## Lipids of liver tumours from 18-month-old male hepatocyte Sart1-knockout mice [1-237 of 475]

Tumours were excised from the livers of 18-month-old male mice in which Sart1 was deleted from hepatocytes using albumin-promoter Cre. SART1 is a component of the spliceosome's U4/U6.U5 tri-snRNP, and these mice develop fatty liver by about 6 months and spontaneous hepatocellular tumours by 18 months. Lipids were extracted with methyl tert-butyl ether and measured by reversed-phase LC–MS in negative ion mode.

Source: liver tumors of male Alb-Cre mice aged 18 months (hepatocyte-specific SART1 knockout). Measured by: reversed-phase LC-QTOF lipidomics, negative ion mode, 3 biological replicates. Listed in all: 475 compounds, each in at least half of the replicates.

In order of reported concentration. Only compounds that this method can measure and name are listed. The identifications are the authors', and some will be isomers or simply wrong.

PC 16:0_20:4; PC 16:0_18:2; PC 16:0_18:1; PC 18:0_20:4; PC 16:0_22:6; PC 18:0_18:2; PC 18:0_18:1; PC 18:1_18:2; PE 16:0_22:6; PC 16:0_20:3; PE 18:0_20:4; PC 18:0_22:6; FA 18:1; PC 18:1_20:4; PE 18:0_22:6; PC 18:0_20:3; PI 18:0_20:4; PS 18:0_20:4.
PC 18:1_22:6; PC 16:0_16:0; PE 16:0_20:4; PE 18:1_20:4; PE 18:1_22:6; PS 18:0_22:6; FA 20:4; FA 18:2; FA 22:6; PS 18:0_22:4; PC 16:1_18:2; PI 16:0_20:4; PE 18:0_18:1; PC 18:2_18:2; PI 18:1_20:4; PI 18:0_20:3; PC 16:0_18:0; PE 18:0_18:2.
PS 18:0_20:3; PC 18:0_20:2; PC O-18:1_16:0; PE P-16:0_20:4; PC 15:0_18:2; PC 15:0_20:4; PG 22:6_22:6; PC 16:1_20:4; FA 16:1; PS 18:0_18:2; PS 18:0_22:5; PE 18:1_18:2; PI 18:0_22:6; PS 38:4; PE 16:0_18:2; Cer 18:1;O2/24:1; LPI 18:0; PE 16:0_22:5.
PE P-18:1_20:4; PI 18:0_18:2; PE P-18:0_20:4; PG 18:1_22:6; PS 18:0_18:1; PI 18:1_18:2; PE 16:0_18:1; LPE 20:4; Cer 18:2;O2/24:0; PE 18:0_22:5; PE 18:0_22:4; PC 17:0_18:2; PS 16:0_22:6; PC 18:0_22:5; Taurocholic acid; PC O-16:0_18:0; CL 18:2_18:2_18:2_18:2; PC 15:1_18:1.
LPE 18:0; Cer 18:1;O2/24:0; PC 14:0_22:6; PC 18:0_22:4; PG 16:0_18:1; PC 18:1_20:0; PE P-18:0_18:2; PC 17:0_20:4; PI 16:0_18:2; PC O-18:1_20:4; PC O-34:5; PG 22:5_22:6; PC 18:2_19:0; PG 18:2_22:6; FA 22:4; FA 22:5; FA 20:1; PC 16:1_22:6.
PS 16:0_20:4; CL 18:1_18:2_18:2_18:2; Cer 18:2;O2/24:1; FA 20:3; PI 18:0_18:1; PG 18:1_18:2; PE P-16:0_22:6; PI 18:0_22:4; PC 15:0_18:1; PS 18:1_20:4; PC 19:0_20:4; PE P-16:0_22:4; LPE 16:0; PI 16:0_22:6; PC 14:0_18:2; PG 20:4_22:6; PG 16:0_18:2; ST 27:1;O;S.
PG 18:0_18:2; PC 18:1_19:0; PE 20:4_22:0; PC 17:1_18:2; PS 20:1_20:4; PC 18:2_18:3; PC O-16:0_20:4; DMPE 16:1_22:5; PI 18:0_22:5; PC 20:4_22:6; PE 17:0_20:4; PG 18:1_20:4; PS 18:1_18:1; PE 18:1_20:1; PG 18:1_22:5; FA 20:2; PE 16:1_20:4; Cer 18:1;O2/16:0.
PE 18:0_20:3; PC 20:0_18:1; PC 16:1_18:3; PE 40:4; Cer 18:1;O2/23:0; CL 18:1_18:1_18:2_18:2; PS 38:5; Cer 18:1;O2/22:0; PE O-18:0_22:6; PC 20:0_20:4; PC 20:2_20:4; PE 18:2_20:0; PI 17:0_20:4; LPE 22:4; PE P-18:1_22:6; PE O-18:0_20:4; LPG 18:1; PE 20:1_20:4.
PE P-18:0_22:4; PC O-36:5; PS 18:1_22:6; PE 18:2_22:0; LPE 18:1; PS 40:6; PC O-18:0_20:4; PE P-18:0_22:6; PG 20:3_22:6; PS 42:2; PE 18:0_20:1; PC 17:0_20:3; PE O-18:0_18:1; DMPE 18:0_18:1; CL 16:1_18:2_18:2_18:2; PG 18:0_20:4; PG 18:2_20:4; PE P-18:1_22:4.
PE 19:0_20:4; PE 20:1_22:6; PC 18:1_22:1; PI 19:0_20:4; PE 20:0_20:4; PC 20:1_22:6; PC 20:0_20:3; PG 16:0_20:4; PE P-20:0_20:4; FA 20:5; PA 16:0_18:1; PG 18:0_18:1; PG 22:4_22:6; CL 18:2_18:2_18:2_20:3; PG 22:5_22:5; Taurochenodeoxycholic acid; PC O-16:0_18:2; PG 18:2_18:2.
HexCer 18:1;O2/24:1; PI 18:1_22:6; PE O-18:0_18:2; PE 17:1_20:4; Cer 18:2;O2/23:0; PG 18:1_22:4; PE P-18:1_22:5; PG 16:0_20:3; FAHFA 18:1_20:3; FAHFA 18:2_22:3; PS 17:1_18:0; PS 19:0_18:2; PE 16:0_16:1; Cer 18:1;O2/22:1; LPE 22:5; PE 16:1_18:2; PE 17:0_22:6; DMPE 18:0_20:4.
Cer 18:0;O2/24:1; PE 20:4_22:1; PC 20:0_22:6; CL 16:1_18:1_18:1_18:2; LPG 18:2; PC 20:0_22:5; FAHFA 20:4_22:3; PS 16:0_18:2; OxPC 16:0_18:1; PS 17:0_20:4; PS 42:9; PI 20:1_20:4; PG 20:4_22:4; LPI 18:1; PG 16:1_22:6; PG 18:1_20:3; DGGA 16:0_22:6; CL 74:8.
PE O-18:0_22:5; PC O-20:0_20:4; LPI 16:0; PG 16:1_18:1; PE O-18:0_22:4; OxPC 16:0_18:2; FA 24:1; PC O-38:8; LPS 18:0; PC 19:0_22:6; DMPE 18:1_22:6; HexCer 18:1;O2/24:0; PE 20:2_22:6; PE 16:0_18:0; CL 16:1_18:2_18:2_20:3; PE 17:0_18:2; Cer 18:1;O2/20:0; PE O-20:0_18:2.
HexCer 18:1;O2/22:0; PS 20:0_22:6; FA 17:1.

PC 16:0_20:4 leads, followed by PC 16:0_18:2 and PC 16:0_18:1, and PE 16:0_22:6 and PE 18:0_20:4 are the main ethanolamine phospholipids. The di-docosahexaenoyl phosphatidylglycerol PG 22:6_22:6 ranks among the top fifty species. Tumour pieces may include some surrounding non-tumour liver, and neutral lipids such as triacylglycerols are not captured in negative ion mode.